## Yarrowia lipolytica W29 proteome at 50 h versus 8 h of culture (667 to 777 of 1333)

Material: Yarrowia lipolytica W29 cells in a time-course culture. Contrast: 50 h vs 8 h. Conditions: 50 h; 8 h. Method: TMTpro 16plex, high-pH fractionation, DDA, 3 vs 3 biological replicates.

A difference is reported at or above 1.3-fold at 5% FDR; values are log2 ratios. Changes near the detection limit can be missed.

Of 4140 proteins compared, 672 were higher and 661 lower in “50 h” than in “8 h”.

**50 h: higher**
Gene or accession,Protein,Log2 ratio,Consistent replicates
YALI_ATCC20460_F008210.1,Note:Similar to ALE1 Lysophospholipid acyltransferase (Saccharomyces cerevisiae (strain ATCC 204508 / S288c)),+0.7,3/3
YALI_ATCC20460_C009010.1,Note:Similar to ARB_01379 ABC transporter G family member ARB_01379 (Arthroderma benhamiae (strain ATCC MYA-4681 / CBS 112371)),+0.7,3/3
YALI_ATCC20460_B006840.1,Note:Similar to ras-2 Protein ras-2 (Neurospora crassa (strain ATCC 24698 / 74-OR23-1A / CBS 708.71 / DSM 1257 / FGSC 987)),+0.7,3/3
YALI_ATCC20460_E012590.1,Note:Similar to SPAC3H5.09c UPF0648 protein C3H5.09c (Schizosaccharomyces pombe (strain 972 / ATCC 24843)),+0.7,3/3
YALI_ATCC20460_B002860.1,Note:Similar to IRA2 Inhibitory regulator protein IRA2 (Saccharomyces cerevisiae (strain ATCC 204508 / S288c)),+0.7,3/3
YALI_ATCC20460_A006370.1,Note:Similar to QNS1 Glutamine-dependent NAD(+) synthetase (Saccharomyces cerevisiae (strain ATCC 204508 / S288c)),+0.7,3/3
YALI_ATCC20460_A000600.1,Note:Protein of unknown function,+0.7,3/3
tpk1,Note:Similar to TPK2 cAMP-dependent protein kinase type 2 (Saccharomyces cerevisiae (strain ATCC 204508 / S288c)),+0.7,3/3
VRG4,Note:Similar to VRG4 GDP-mannose transporter (Yarrowia lipolytica (strain CLIB 122 / E 150)),+0.7,3/3
YALI_ATCC20460_E001240.1,"Note:Similar to YALI0E02684g 2-methylcitrate synthase, mitochondrial (Yarrowia lipolytica (strain CLIB 122 / E 150))",+0.7,3/3
YALI_ATCC20460_C008730.1,Note:Similar to ASG1 Activator of stress genes 1 (Saccharomyces cerevisiae (strain ATCC 204508 / S288c)),+0.7,3/3
YALI_ATCC20460_E013800.1,Note:Protein of unknown function,+0.7,3/3
YALI_ATCC20460_E001630.1,Note:Protein of unknown function,+0.7,3/3
YALI_ATCC20460_B009560.1,Note:Similar to PAO4 Polyamine oxidase 4 (Oryza sativa subsp. japonica),+0.7,3/3
YALI_ATCC20460_F002440.1,Note:Protein of unknown function,+0.7,3/3
YALI_ATCC20460_D006130.1,Note:Similar to YDR109C D-ribulokinase YDR109C (Saccharomyces cerevisiae (strain ATCC 204508 / S288c)),+0.7,3/3
TAH18,Note:Similar to TAH18 NADPH-dependent diflavin oxidoreductase 1 (Yarrowia lipolytica (strain CLIB 122 / E 150)),+0.7,3/3
YALI_ATCC20460_F005580.1,Note:Similar to ret3 Probable coatomer subunit zeta (Schizosaccharomyces pombe (strain 972 / ATCC 24843)),+0.7,3/3
YALI_ATCC20460_E004850.1,Note:Protein of unknown function,+0.7,3/3
YALI_ATCC20460_A003140.1,Note:Similar to GTR1 GTP-binding protein GTR1 (Saccharomyces cerevisiae (strain ATCC 204508 / S288c)),+0.7,3/3
YALI_ATCC20460_D000890.1,Note:Similar to APP1 Phosphatidate phosphatase APP1 (Saccharomyces cerevisiae (strain ATCC 204508 / S288c)),+0.7,3/3
YALI_ATCC20460_B007020.1,Note:Similar to arc1 Actin-related protein 2/3 complex subunit 1 (Schizosaccharomyces pombe (strain 972 / ATCC 24843)),+0.7,3/3
YALI_ATCC20460_B003800.1,Note:Similar to Ppp1r3c Protein phosphatase 1 regulatory subunit 3C (Mus musculus),+0.7,3/3
YALI_ATCC20460_D000430.1,Note:Similar to rho1 GTP-binding protein rho1 (Schizosaccharomyces pombe (strain 972 / ATCC 24843)),+0.7,3/3
YALI_ATCC20460_E006210.1,Note:Similar to PMT1 Dolichyl-phosphate-mannose--protein mannosyltransferase 1 (Saccharomyces cerevisiae (strain ATCC 204508 / S288c)),+0.7,3/3
YALI_ATCC20460_E008580.1,Note:Protein of unknown function,+0.7,3/3
YALI_ATCC20460_D002560.1,"Note:Similar to syj1 Inositol-1,4,5-trisphosphate 5-phosphatase 1 (Schizosaccharomyces pombe (strain 972 / ATCC 24843))",+0.7,3/3
YALI_ATCC20460_E006970.1,,+0.7,3/3
YALI_ATCC20460_E012730.1,Note:Similar to TCB1 Tricalbin-1 (Saccharomyces cerevisiae (strain ATCC 204508 / S288c)),+0.7,3/3
YALI_ATCC20460_F002990.2,Note:Similar to VPS13 Intermembrane lipid transfer protein VPS13 (Chaetomium thermophilum (strain DSM 1495 / CBS 144.50 / IMI 039719)),+0.7,3/3
YALI_ATCC20460_D004400.1,Note:Protein of unknown function,+0.7,3/3
YALI_ATCC20460_F002700.1,Note:Protein of unknown function,+0.7,3/3
YALI_ATCC20460_C004960.1,"Note:Similar to TAM41 Phosphatidate cytidylyltransferase, mitochondrial (Saccharomyces cerevisiae (strain ATCC 204508 / S288c))",+0.7,3/3
YALI_ATCC20460_F012070.1,Note:Similar to GPC1 Glycerophosphocholine acyltransferase 1 (Saccharomyces cerevisiae (strain ATCC 204508 / S288c)),+0.7,3/3
YALI_ATCC20460_E002720.1,Note:Similar to VPS62 Vacuolar protein sorting-associated protein 62 (Saccharomyces cerevisiae (strain ATCC 204508 / S288c)),+0.7,3/3
YALI_ATCC20460_E011540.1,Note:Similar to nuo20.9 NADH-ubiquinone oxidoreductase 20.9 kDa subunit (Neurospora crassa (strain ATCC 24698 / 74-OR23-1A / CBS 708.71 / DSM 1257 / FGSC 987)),+0.7,3/3
COQ2,"Note:Similar to COQ2 4-hydroxybenzoate polyprenyltransferase, mitochondrial (Saccharomyces cerevisiae (strain ATCC 204508 / S288c))",+0.7,3/3
YALI_ATCC20460_A002410.1,Note:Protein of unknown function,+0.7,3/3
YALI_ATCC20460_F006500.1,Note:Similar to tal1 Transaldolase (Schizosaccharomyces pombe (strain 972 / ATCC 24843)),+0.7,3/3
YALI_ATCC20460_F004850.1,Note:Protein of unknown function,+0.7,3/3
YALI_ATCC20460_C006320.1,Note:Protein of unknown function,+0.7,3/3
YALI_ATCC20460_E002340.1,Note:Similar to VPS10 Vacuolar protein sorting/targeting protein 10 (Paracoccidioides brasiliensis (strain Pb03)),+0.7,3/3
YALI_ATCC20460_D011110.1,Note:Similar to CCC2 Copper-transporting ATPase (Saccharomyces cerevisiae (strain ATCC 204508 / S288c)),+0.7,3/3
YALI_ATCC20460_D003900.1,Note:Similar to fc-sdr Short-chain dehydrogenase/reductase (Phomopsis amygdali),+0.7,3/3
YALI_ATCC20460_C008210.1,Note:Similar to CPY1 Carboxypeptidase Y (Candida albicans),+0.7,3/3
YALI_ATCC20460_D007500.1,Note:Similar to ATG26 Sterol 3-beta-glucosyltransferase (Yarrowia lipolytica (strain CLIB 122 / E 150)),+0.7,3/3
YALI_ATCC20460_E014120.1,Note:Similar to YBR056W Uncharacterized glycosyl hydrolase YBR056W (Saccharomyces cerevisiae (strain ATCC 204508 / S288c)),+0.7,3/3
YALI_ATCC20460_E008750.1,Note:Similar to TPK2 Thiamine pyrophosphokinase 2 (Oryza sativa subsp. japonica),+0.7,3/3
YALI_ATCC20460_F011290.1,Note:Protein of unknown function,+0.7,3/3
YALI_ATCC20460_E000440.1,Note:Similar to mdr2 ABC multidrug transporter mdr2 (Aspergillus fumigatus (strain ATCC MYA-4609 / CBS 101355 / FGSC A1100 / Af293)),+0.6,3/3
YALI_ATCC20460_A003040.1,Note:Similar to YIP3 Prenylated Rab acceptor 1 (Saccharomyces cerevisiae (strain ATCC 204508 / S288c)),+0.6,3/3
YALI_ATCC20460_C003990.1,Note:Similar to CRH1 Probable glycosidase CRH1 (Saccharomyces cerevisiae (strain ATCC 204508 / S288c)),+0.6,3/3
YALI_ATCC20460_D000750.1,Note:Similar to RMD8 Sporulation protein RMD8 (Saccharomyces cerevisiae (strain ATCC 204508 / S288c)),+0.6,3/3
YALI_ATCC20460_C004360.1,Note:Similar to MRX11 MIOREX complex component 11 (Saccharomyces cerevisiae (strain ATCC 204508 / S288c)),+0.6,3/3
YALI_ATCC20460_B002670.1,Note:Similar to PST2 Protoplast secreted protein 2 (Saccharomyces cerevisiae (strain ATCC 204508 / S288c)),+0.6,3/3

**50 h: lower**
Gene or accession,Name,Log2 ratio,Consistent replicates
DBP2,Note:Similar to DBP2 ATP-dependent RNA helicase DBP2 (Yarrowia lipolytica (strain CLIB 122 / E 150)),-0.7,3/3
YALI_ATCC20460_F001980.1,Note:Similar to SPAC922.07c Putative aldehyde dehydrogenase-like protein C922.07c (Schizosaccharomyces pombe (strain 972 / ATCC 24843)),-0.7,3/3
YALI_ATCC20460_D010370.1,Note:Similar to morA 4-methyl-2-oxopentanoate reductase A (Aspergillus oryzae (strain ATCC 42149 / RIB 40)),-0.7,3/3
YALI_ATCC20460_F006190.1,Note:Similar to CNTE1 Acyl-CoA hydrolase 1 (Arabidopsis thaliana),-0.7,3/3
YALI_ATCC20460_B004920.1,Note:Similar to SPCC1739.01 Uncharacterized protein C1739.01 (Schizosaccharomyces pombe (strain 972 / ATCC 24843)),-0.7,3/3
YALI_ATCC20460_C002410.1,Note:Similar to yfmJ Putative NADP-dependent oxidoreductase YfmJ (Bacillus subtilis (strain 168)),-0.7,3/3
YALI_ATCC20460_C001210.1,Note:Similar to nuo-10.5 NADH-ubiquinone oxidoreductase 10.5 kDa subunit (Neurospora crassa (strain ATCC 24698 / 74-OR23-1A / CBS 708.71 / DSM 1257 / FGSC 987)),-0.7,3/3
YALI_ATCC20460_A004090.1,Note:Similar to ASN2 Asparagine synthetase [glutamine-hydrolyzing] 2 (Saccharomyces cerevisiae (strain ATCC 204508 / S288c)),-0.7,3/3
YALI_ATCC20460_E013000.1,Note:Protein of unknown function,-0.7,3/3
YALI_ATCC20460_B004860.1,Note:Similar to ucp7 UBA domain-containing protein 7 (Schizosaccharomyces pombe (strain 972 / ATCC 24843)),-0.7,3/3
YALI_ATCC20460_E009540.1,Note:Protein of unknown function,-0.7,3/3
ADE1,Note:Similar to ADE1 Bifunctional purine biosynthetic protein ADE1 (Yarrowia lipolytica (strain CLIB 122 / E 150)),-0.7,3/3
YALI_ATCC20460_C001730.1,Note:Similar to otaA Ornithine aminotransferase (Emericella nidulans (strain FGSC A4 / ATCC 38163 / CBS 112.46 / NRRL 194 / M139)),-0.7,3/3
YALI_ATCC20460_E010220.1,Note:Similar to MRPL17 Large ribosomal subunit protein mL46 (Saccharomyces cerevisiae (strain ATCC 204508 / S288c)),-0.7,3/3
YALI_ATCC20460_E010810.1,Note:Similar to tad3 tRNA-specific adenosine deaminase subunit tad3 (Schizosaccharomyces pombe (strain 972 / ATCC 24843)),-0.7,3/3
YALI_ATCC20460_C002720.1,Note:Similar to ANB1 Eukaryotic translation initiation factor 5A (Candida albicans (strain SC5314 / ATCC MYA-2876)),-0.7,3/3
YALI_ATCC20460_D008830.1,Note:Similar to MRP2 Small ribosomal subunit protein uS14m (Saccharomyces cerevisiae (strain ATCC 204508 / S288c)),-0.7,3/3
YALI_ATCC20460_C002750.1,"Note:Similar to ARO4 Phospho-2-dehydro-3-deoxyheptonate aldolase, tyrosine-inhibited (Saccharomyces cerevisiae (strain ATCC 204508 / S288c))",-0.7,3/3
YALI_ATCC20460_D000720.1,Note:Protein of unknown function,-0.7,3/3
ADK2,"Note:Similar to ADK2 GTP:AMP phosphotransferase, mitochondrial (Saccharomyces cerevisiae)",-0.7,3/3
YALI_ATCC20460_D003020.1,Note:Similar to TIF5 Eukaryotic translation initiation factor 5 (Saccharomyces cerevisiae (strain ATCC 204508 / S288c)),-0.7,3/3
YALI_ATCC20460_B006070.1,Note:Similar to cpr-c1 NADPH-dependent conjugated polyketone reductase C1 (Candida parapsilosis),-0.7,3/3
EFM7,Note:Similar to EFM7 Protein N-terminal and lysine N-methyltransferase EFM7 (Yarrowia lipolytica (strain CLIB 122 / E 150)),-0.7,3/3
YALI_ATCC20460_E005650.1,Note:Protein of unknown function,-0.7,3/3
YALI_ATCC20460_E007100.1,,-0.7,3/3
RRT14,Note:Protein of unknown function,-0.7,3/3
YALI_ATCC20460_E001080.1,Note:Similar to RIB1 GTP cyclohydrolase-2 (Meyerozyma guilliermondii (strain ATCC 6260 / CBS 566 / DSM 6381 / JCM 1539 / NBRC 10279 / NRRL Y-324)),-0.7,3/3
YALI_ATCC20460_A005480.1,Note:Similar to RLI1 Translation initiation factor RLI1 (Saccharomyces cerevisiae (strain ATCC 204508 / S288c)),-0.7,3/3
YALI_ATCC20460_D003470.1,Note:Similar to rsm7 Small ribosomal subunit protein uS7m (Schizosaccharomyces pombe (strain 972 / ATCC 24843)),-0.7,3/3
YALI_ATCC20460_B008960.1,Note:Protein of unknown function,-0.7,3/3
MPG1,Note:Similar to MPG1 Mannose-1-phosphate guanyltransferase (Yarrowia lipolytica (strain CLIB 122 / E 150)),-0.7,3/3
YALI_ATCC20460_E012570.1,Note:Similar to RPL32 Large ribosomal subunit protein eL32 (Saccharomyces cerevisiae (strain ATCC 204508 / S288c)),-0.7,3/3
SNF7,Note:Similar to SNF7 Vacuolar-sorting protein SNF7 (Yarrowia lipolytica (strain CLIB 122 / E 150)),-0.7,3/3
YALI_ATCC20460_F001150.1,"Note:Similar to SES1 Serine--tRNA ligase, cytoplasmic (Candida albicans (strain SC5314 / ATCC MYA-2876))",-0.7,3/3
YALI_ATCC20460_D008440.1,Note:Similar to RPS18 Small ribosomal subunit protein uS13 (Candida albicans (strain SC5314 / ATCC MYA-2876)),-0.7,3/3
YALI_ATCC20460_E005420.1,Note:Similar to cdb4 Curved DNA-binding protein (Schizosaccharomyces pombe (strain 972 / ATCC 24843)),-0.7,3/3
YALI_ATCC20460_B001670.1,Note:Similar to INO1 Inositol-3-phosphate synthase (Saccharomyces cerevisiae (strain ATCC 204508 / S288c)),-0.7,3/3
YALI_ATCC20460_E008390.1,Note:Similar to YML6 Large ribosomal subunit protein uL4m (Saccharomyces cerevisiae (strain ATCC 204508 / S288c)),-0.7,3/3
YALI_ATCC20460_E011230.1,Note:Similar to rpc19 DNA-directed RNA polymerases I and III subunit RPAC2 (Schizosaccharomyces pombe (strain 972 / ATCC 24843)),-0.7,3/3
YALI_ATCC20460_C001190.1,Note:Protein of unknown function,-0.7,2/2
OLA1,Note:Similar to OLA1 Obg-like ATPase 1 (Saccharomyces cerevisiae (strain ATCC 204508 / S288c)),-0.7,3/3
YALI_ATCC20460_F010550.1,Note:Similar to AN10108 Uncharacterized protein AN0679 (Emericella nidulans (strain FGSC A4 / ATCC 38163 / CBS 112.46 / NRRL 194 / M139)),-0.7,3/3
YALI_ATCC20460_E005460.1,"Note:Similar to HTS1 Histidine--tRNA ligase, mitochondrial (Saccharomyces cerevisiae (strain ATCC 204508 / S288c))",-0.7,3/3
YALI_ATCC20460_D000930.1,Note:Similar to UGDH UDP-glucose 6-dehydrogenase (Homo sapiens),-0.7,3/3
YALI_ATCC20460_F000910.1,Note:Similar to MOT2 General negative regulator of transcription subunit 4 (Saccharomyces cerevisiae (strain ATCC 204508 / S288c)),-0.7,3/3
YALI_ATCC20460_F002430.1,Note:Similar to ERG19 Diphosphomevalonate decarboxylase ERG19 (Gibberella zeae (strain ATCC MYA-4620 / CBS 123657 / FGSC 9075 / NRRL 31084 / PH-1)),-0.7,3/3
YALI_ATCC20460_F004190.1,Note:Similar to EFB1 Elongation factor 1-beta (Candida albicans (strain WO-1)),-0.7,3/3
YALI_ATCC20460_F007300.1,Note:Similar to RPB9 DNA-directed RNA polymerase II subunit RPB9 (Eremothecium gossypii (strain ATCC 10895 / CBS 109.51 / FGSC 9923 / NRRL Y-1056)),-0.7,3/3
YALI_ATCC20460_C000080.1,"Note:Similar to ILV2 Acetolactate synthase catalytic subunit, mitochondrial (Saccharomyces cerevisiae (strain ATCC 204508 / S288c))",-0.7,3/3
YALI_ATCC20460_F010150.1,Note:Similar to RPL20B Large ribosomal subunit protein eL20 (Candida albicans (strain SC5314 / ATCC MYA-2876)),-0.7,3/3
YALI_ATCC20460_A006540.1,Note:Protein of unknown function,-0.7,3/3
YALI_ATCC20460_D001010.1,"Note:Similar to ILV1 Threonine dehydratase, mitochondrial (Blastobotrys adeninivorans)",-0.7,3/3
YALI_ATCC20460_C009330.1,Note:Similar to MRPS28 Small ribosomal subunit protein uS15m (Saccharomyces cerevisiae (strain ATCC 204508 / S288c)),-0.7,3/3
YALI_ATCC20460_F002390.1,Note:Similar to RPS9B Small ribosomal subunit protein uS4 (Candida albicans (strain SC5314 / ATCC MYA-2876)),-0.7,3/3
YALI_ATCC20460_E006930.1,Note:Protein of unknown function,-0.7,3/3
YALI_ATCC20460_C006450.1,Note:Similar to dtxS4 L-aspartate decarboxylase dtxS4 (Metarhizium robertsii (strain ARSEF 23 / ATCC MYA-3075)),-0.7,3/3